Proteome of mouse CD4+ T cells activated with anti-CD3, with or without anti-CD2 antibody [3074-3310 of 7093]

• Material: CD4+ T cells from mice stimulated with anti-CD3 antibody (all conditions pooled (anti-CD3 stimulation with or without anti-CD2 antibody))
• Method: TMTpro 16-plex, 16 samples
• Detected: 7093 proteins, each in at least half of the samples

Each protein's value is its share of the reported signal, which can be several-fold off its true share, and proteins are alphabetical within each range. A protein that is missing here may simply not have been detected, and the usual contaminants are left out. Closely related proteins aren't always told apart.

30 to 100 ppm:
Aarsd1 (Alanyl-tRNA editing protein Aarsd1) [Q3THG9]; Abhd12 (Lysophosphatidylserine lipase ABHD12) [Q99LR1]; Acad10 (Acyl-CoA dehydrogenase family member 10) [Q8K370]; Acp5 (Tartrate-resistant acid phosphatase type 5) [Q05117]; Actr10 (Actin-related protein 10) [Q9QZB7]; Acy1 (Aminoacylase-1) [Q99JW2]; Adi1 (Acireductone dioxygenase) [Q99JT9]; Akap8l (A-kinase anchor protein 8-like) [Q9R0L7]; Akt1 (RAC-alpha serine/threonine-protein kinase) [P31750]; Ap3m1 (AP-3 complex subunit mu-1) [Q9JKC8]; Arfgef2 (Brefeldin A-inhibited guanine nucleotide-exchange protein 2) [A2A5R2]; Arhgap18 (Rho GTPase-activating protein 18) [Q8K0Q5]; Arhgap26 (Rho GTPase-activating protein 26) [Q6ZQ82]; Arid3a (AT-rich interactive domain-containing protein 3A) [Q62431].
Arid4b (AT-rich interactive domain-containing protein 4B) [A2CG63]; Arl2 (ADP-ribosylation factor-like protein 2) [Q9D0J4]; Arl6ip5 (PRA1 family protein 3) [Q8R5J9]; As3mt (Arsenite methyltransferase) [Q91WU5]; Atad2b (ATPase family, AAA domain containing 2B) [E9Q166]; Atg5 (Autophagy protein 5) [Q99J83]; Atp11c (Phospholipid-transporting ATPase 11C) [Q9QZW0]; Atp5mg (ATP synthase F(0) complex subunit g, mitochondrial) [Q9CPQ8]; Bag5 (BAG family molecular chaperone regulator 5) [Q8CI32]; Bak1 (Bcl-2 homologous antagonist/killer) [O08734]; Bcl10 (B-cell lymphoma/leukemia 10) [Q9Z0H7]; Bcl2l13 (Bcl-2-like protein 13) [P59017]; Bcs1l (Mitochondrial chaperone BCS1) [Q9CZP5]; Bnip1 (Vesicle transport protein SEC20) [Q6QD59].
Bola2 (BolA-like protein 2) [Q8BGS2]; Brd8 (Bromodomain-containing protein 8) [Q8R3B7]; Carm1 (Histone-arginine methyltransferase CARM1) [Q9WVG6]; Carnmt1 (Carnosine N-methyltransferase) [Q80UY1]; Ccdc86 (Coiled-coil domain-containing protein 86) [Q9JJ89]; Ccz1 (Vacuolar fusion protein CCZ1 homolog) [Q8C1Y8]; Cd82 (CD82 antigen) [P40237]; Cdc45 (Cell division control protein 45 homolog) [Q9Z1X9]; Cdca5 (Sororin) [Q9CPY3]; Cdipt (CDP-diacylglycerol--inositol 3-phosphatidyltransferase) [Q8VDP6]; Cenpv (Centromere protein V) [Q9CXS4]; Cep120 (Centrosomal protein of 120 kDa) [Q7TSG1]; Cep350 (Centrosome-associated protein 350) [E9Q309]; Cmah (Cytidine monophosphate-N-acetylneuraminic acid hydroxylase) [Q61419].
Cnot6l (CCR4-NOT transcription complex subunit 6-like) [Q8VEG6]; Cnpy3 (Protein canopy homolog 3) [Q9DAU1]; Coa3 (Cytochrome c oxidase assembly factor 3 homolog, mitochondrial) [Q9D2R6]; Cog5 (Conserved oligomeric Golgi complex subunit 5) [Q8C0L8]; Cops7a (COP9 signalosome complex subunit 7a) [Q9CZ04]; Cox7a2 (Cytochrome c oxidase subunit 7A2, mitochondrial) [P48771]; Ctsh (Pro-cathepsin H) [P49935]; Ctsz (Cathepsin Z) [Q9WUU7]; Cwf19l2 (CWF19-like protein 2) [Q8BG79]; Cybb (NADPH oxidase 2) [Q61093]; Daam1 (Disheveled-associated activator of morphogenesis 1) [Q8BPM0]; Daxx (Death domain-associated protein 6) [O35613]; Dcakd (Dephospho-CoA kinase domain-containing protein) [Q8BHC4]; Dennd4c (DENN domain-containing protein 4C) [A6H8H2].
Denr (Density-regulated protein) [Q9CQJ6]; Dera (Deoxyribose-phosphate aldolase) [Q91YP3]; Dguok (Deoxyguanosine kinase, mitochondrial) [Q9QX60]; Dlg1 (Disks large homolog 1) [Q811D0]; Dlgap5 (Disks large-associated protein 5) [Q8K4R9]; Dync1li2 (Cytoplasmic dynein 1 light intermediate chain 2) [Q6PDL0]; Dynlt1 (Dynein light chain Tctex-type 1) [P51807]; Efhd2 (EF-hand domain-containing protein D2) [Q9D8Y0]; Ehmt1 (Histone-lysine N-methyltransferase EHMT1) [Q5DW34]; Emc4 (ER membrane protein complex subunit 4) [Q9CZX9]; Emc7 (Endoplasmic reticulum membrane protein complex subunit 7) [Q9EP72]; Emc8 (ER membrane protein complex subunit 8) [O70378]; Ergic1 (Endoplasmic reticulum-Golgi intermediate compartment protein 1) [Q9DC16]; Exosc2 (Exosome complex component RRP4) [Q8VBV3].
Exosc3 (Exosome complex component RRP40) [Q7TQK4]; Faah (Fatty-acid amide hydrolase 1) [O08914]; Flad1 (FAD synthase) [Q8R123]; Flot1 (Flotillin-1) [O08917]; Frmd8 (FERM domain-containing protein 8) [Q3UFK8]; Fto (Alpha-ketoglutarate-dependent dioxygenase FTO) [Q8BGW1]; Gcc2 (GRIP and coiled-coil domain-containing protein 2) [Q8CHG3]; Gemin4 (Gem (Nuclear organelle) associated protein 4) [Q6P6L6]; Gm6793 (Heterogeneous nuclear ribonucleoprotein A3) [B2RXM2]; Golga7 (Golgin subfamily A member 7) [Q91W53]; Grwd1 (Glutamate-rich WD repeat-containing protein 1) [Q810D6]; Gsto1 (Glutathione S-transferase omega-1) [O09131]; H6pd (GDH/6PGL endoplasmic bifunctional protein) [Q8CFX1]; Hacd2 (Very-long-chain (3R)-3-hydroxyacyl-CoA dehydratase 2) [Q9D3B1].
Haus3 (HAUS augmin-like complex subunit 3) [Q8QZX2]; Hgh1 (Protein HGH1 homolog) [Q8C3I8]; Hint2 (Adenosine 5'-monophosphoramidase HINT2) [Q9D0S9]; Htra2 (Serine protease HTRA2, mitochondrial) [Q9JIY5]; Hypk (Huntingtin-interacting protein K) [Q9CR41]; Icam2 (Intercellular adhesion molecule 2) [P35330]; Ifit1 (Antiviral innate immune response effector IFIT1) [Q64282]; Ints8 (Integrator complex subunit 8) [Q80V86]; Irf2bp1 (Interferon regulatory factor 2-binding protein 1) [Q8R3Y8]; Itgb7 (Integrin beta-7) [P26011]; Izumo1r (Sperm-egg fusion protein Juno) [Q9EQF4]; Jade2 (E3 ubiquitin-protein ligase Jade-2) [Q6ZQF7]; Junb (Transcription factor JunB) [P09450]; Kat8 (Histone acetyltransferase KAT8) [Q9D1P2].
Kctd12 (BTB/POZ domain-containing protein KCTD12) [Q6WVG3]; Krit1 (Krev interaction trapped protein 1) [Q6S5J6]; Kti12 (Protein KTI12 homolog) [Q9D1R2]; Lcmt1 (Leucine carboxyl methyltransferase 1) [A2RTH5]; Lpcat3 (Lysophospholipid acyltransferase 5) [Q91V01]; LRWD1 (Leucine-rich repeat and WD repeat-containing protein 1) [Q8BUI3]; Lsm12 (Protein LSM12) [Q9D0R8]; Lsm14b (Protein LSM14 homolog B) [Q8CGC4]; Lsm3 (U6 snRNA-associated Sm-like protein LSm3) [P62311]; Luc7l (Putative RNA-binding protein Luc7-like 1) [Q9CYI4]; Man1b1 (Endoplasmic reticulum mannosyl-oligosaccharide 1,2-alpha-mannosidase) [A2AJ15]; Max (Protein max) [P28574]; Maz (Myc-associated zinc finger protein) [P56671]; Med16 (Mediator of RNA polymerase II transcription subunit 16) [Q6PGF3].
Micu1 (Calcium uptake protein 1, mitochondrial) [Q8VCX5]; Mier1 (Mesoderm induction early response protein 1) [Q5UAK0]; Mkln1 (Muskelin) [O89050]; Mphosph8 (M-phase phosphoprotein 8) [Q3TYA6]; Mrpl13 (Large ribosomal subunit protein uL13m) [Q9D1P0]; Mrpl15 (Large ribosomal subunit protein uL15m) [Q9CPR5]; Mrpl16 (Large ribosomal subunit protein uL16m) [Q99N93]; Mrpl19 (Large ribosomal subunit protein bL19m) [Q9D338]; Mrpl3 (Large ribosomal subunit protein uL3m) [Q99N95]; Mrpl46 (Large ribosomal subunit protein mL46) [Q9EQI8]; Mrpl9 (Large ribosomal subunit protein bL9m) [Q99N94]; Mrps16 (Small ribosomal subunit protein bS16m) [Q9CPX7]; Mrps30 (Large ribosomal subunit protein mL65) [Q9D0G0]; Mrps7 (Small ribosomal subunit protein uS7m) [Q80X85].
Mtmr6 (Phosphatidylinositol-3,5-bisphosphate 3-phosphatase MTMR6) [Q8VE11]; Mtor (Serine/threonine-protein kinase mTOR) [Q9JLN9]; Mtr (Methionine synthase) [A6H5Y3]; Ncapd3 (Condensin-2 complex subunit D3) [Q6ZQK0]; Ncf4 (Neutrophil cytosol factor 4) [P97369]; Ndufab1 (Acyl carrier protein, mitochondrial) [Q9CR21]; Ndufaf2 (NADH dehydrogenase [ubiquinone] 1 alpha subcomplex assembly factor 2) [Q59J78]; Ndufaf4 (NADH dehydrogenase [ubiquinone] 1 alpha subcomplex assembly factor 4) [Q9D1H6]; Ndufb8 (NADH dehydrogenase [ubiquinone] 1 beta subcomplex subunit 8, mitochondrial) [Q9D6J5]; Necap2 (Adaptin ear-binding coat-associated protein 2) [Q9D1J1]; Nelfa (Negative elongation factor A) [Q8BG30]; Nisch (Nischarin) [Q80TM9]; Nop9 (Nucleolar protein 9) [Q8BMC4]; Nt5c2 (Cytosolic purine 5'-nucleotidase) [Q3V1L4].
Nubp2 (Cytosolic Fe-S cluster assembly factor NUBP2) [Q9R061]; Nudcd2 (NudC domain-containing protein 2) [Q9CQ48]; Nutf2 (Nuclear transport factor 2) [P61971]; Pals2 (Protein PALS2) [Q9JLB0]; Parl (Presenilin-associated rhomboid-like protein, mitochondrial) [Q5XJY4]; Picalm (Phosphatidylinositol-binding clathrin assembly protein) [Q7M6Y3]; Pip4k2c (Phosphatidylinositol 5-phosphate 4-kinase type-2 gamma) [Q91XU3]; Plk1 (Serine/threonine-protein kinase PLK1) [Q07832]; Polr1e (DNA-directed RNA polymerase I subunit RPA49) [Q8K202]; Ppbp (Chemokine subfamily B Cys-X-Cys) [Q9EQI5]; Ppcs (Phosphopantothenate--cysteine ligase) [Q8VDG5]; Pphln1 (Periphilin-1) [Q8K2H1]; Ppm1h (Protein phosphatase 1H) [Q3UYC0]; Prim2 (DNA primase large subunit) [P33610].
Psmb5 (Proteasome subunit beta type-5) [O55234]; Psme4 (Proteasome activator complex subunit 4) [Q5SSW2]; Ptges2 (Prostaglandin E synthase 2) [Q8BWM0]; Ptp4a2/Ptp4a1 (Protein tyrosine phosphatase type IVA 2) [O70274]; Ptrh2 (Peptidyl-tRNA hydrolase 2, mitochondrial) [Q8R2Y8]; Pts (6-pyruvoyl tetrahydrobiopterin synthase) [Q9R1Z7]; Q80X32 (UPF0461 protein C5orf24 homolog); Q8VE95 (UPF0598 protein C8orf82 homolog); Rab9a (Ras-related protein Rab-9A) [Q9R0M6]; Ranbp10 (Ran-binding protein 10) [Q6VN19]; Rassf5 (Ras association domain-containing protein 5) [Q5EBH1]; Rbm12b2 (RNA-binding protein 12B-B) [Q66JV4]; Rbm7 (RNA-binding protein 7) [Q9CQT2]; Rbx1 (E3 ubiquitin-protein ligase RBX1) [P62878].
Rpl38 (Large ribosomal subunit protein eL38) [Q9JJI8]; Rpl7l1 (Large ribosomal subunit protein uL30-like 1) [Q9D8M4]; Rsu1 (Ras suppressor protein 1) [Q01730]; Sap30l (Histone deacetylase complex subunit SAP30L) [Q5SQF8]; Sars2 (Serine--tRNA ligase, mitochondrial) [Q9JJL8]; Scly (Selenocysteine lyase) [Q9JLI6]; Sco1 (Protein SCO1 homolog, mitochondrial) [Q5SUC9]; Sde2 (Splicing regulator SDE2) [Q8K1J5]; Sell (L-selectin) [P18337]; Senp1 (Sentrin-specific protease 1) [P59110]; Senp3 (Sentrin-specific protease 3) [Q9EP97]; Serpinb6 (Serpin B6) [Q60854]; Sfr1 (Swi5-dependent recombination DNA repair protein 1 homolog) [Q8BP27]; Sgpp1 (Sphingosine-1-phosphate phosphatase 1) [Q9JI99].
Sh2d2a (SH2 domain-containing protein 2A) [Q9QXK9]; Sirt7 (NAD-dependent protein deacetylase sirtuin-7) [Q8BKJ9]; Slamf1 (Signaling lymphocytic activation molecule) [Q9QUM4]; Slc12a7 (Solute carrier family 12 member 7) [Q9WVL3]; Slc25a10 (Mitochondrial dicarboxylate carrier) [Q9QZD8]; Sp4 (Transcription factor Sp4) [Q62445]; Srcap (Snf2-related CREBBP activator protein) [A0A087WNX7]; Ssu72 (RNA polymerase II subunit A C-terminal domain phosphatase SSU72) [Q9CY97]; Stam2 (Signal transducing adapter molecule 2) [O88811]; Stau1 (Double-stranded RNA-binding protein Staufen homolog 1) [Q9Z108]; Stom (Stomatin) [P54116]; Strn3 (Striatin-3) [Q9ERG2]; Suox (Sulfite oxidase, mitochondrial) [Q8R086]; Sypl1 (Synaptophysin-like protein 1) [O09117].
Tada1 (Transcriptional adapter 1) [Q99LM9]; Thada (tRNA (32-2'-O)-methyltransferase regulator THADA) [A8C756]; Thg1l (Probable tRNA(His) guanylyltransferase) [Q9CY52]; Tjp2 (Tight junction protein 2) [Q9Z0U1]; Tm9sf4 (Transmembrane 9 superfamily member 4) [Q8BH24]; Tmbim6 (Bax inhibitor 1) [Q9D2C7]; Tmed3 (Transmembrane emp24 domain-containing protein 3) [Q78IS1]; Tmed4 (Transmembrane emp24 domain-containing protein 4) [Q8R1V4]; Tmed5 (Transmembrane emp24 domain-containing protein 5) [Q9CXE7]; Tmf1 (TATA element modulatory factor) [B9EKI3]; Tnfaip3 (Tumor necrosis factor alpha-induced protein 3) [Q60769]; Traf1 (TNF receptor-associated factor 1) [P39428]; Traf5 (TNF receptor-associated factor 5) [P70191]; Trim12c (Tripartite motif-containing 12C) [D3Z3L3].
Trim24 (Transcription intermediary factor 1-alpha) [Q64127]; Ttc7a (Tetratricopeptide repeat protein 7A) [Q8BGB2]; Tubgcp2 (Gamma-tubulin complex component 2) [Q921G8]; Uap1l1 (UDP-N-acetylhexosamine pyrophosphorylase-like protein 1) [Q3TW96]; Ube2d3 (Ubiquitin-conjugating enzyme E2 D3) [P61079]; Ube2q1 (Ubiquitin-conjugating enzyme E2 Q1) [Q7TSS2]; Ubqln1 (Ubiquilin-1) [Q8R317]; Ubxn4 (UBX domain-containing protein 4) [Q8VCH8]; Uck1 (Uridine-cytidine kinase 1) [P52623]; Uck2 (Uridine-cytidine kinase 2) [Q99PM9]; Uimc1 (BRCA1-A complex subunit RAP80) [Q5U5Q9]; Urb2 (URB2 ribosome biogenesis 2 homolog (S. cerevisiae)) [E9Q7L1]; Usp8 (Ubiquitin carboxyl-terminal hydrolase 8) [Q80U87]; Vma22 (Vacuolar ATPase assembly protein VMA22) [Q8VE99].
Vps28 (Vacuolar protein sorting-associated protein 28 homolog) [Q9D1C8]; Wdr48 (WD repeat-containing protein 48) [Q8BH57]; Wdr91 (WD repeat-containing protein 91) [Q7TMQ7]; Wrnip1 (ATPase WRNIP1) [Q91XU0]; Yeats4 (YEATS domain-containing protein 4) [Q9CR11]; Yipf3 (Protein YIPF3) [Q3UDR8]; Zbtb7a (Zinc finger and BTB domain-containing protein 7A) [O88939]; Zc3h7a (Zinc finger CCCH type containing 7 A) [E9PWW6]; Zc3h7b (Zinc finger CCCH type containing 7B) [F8VPP8]; Zfp36l1 (mRNA decay activator protein ZFP36L1) [P23950]; Zfp384 (Zinc finger protein 384) [D3YX49]; Zmym4 (Zinc finger MYM-type protein 4) [A2A791]; Znf148 (Zinc finger protein 148) [Q61624].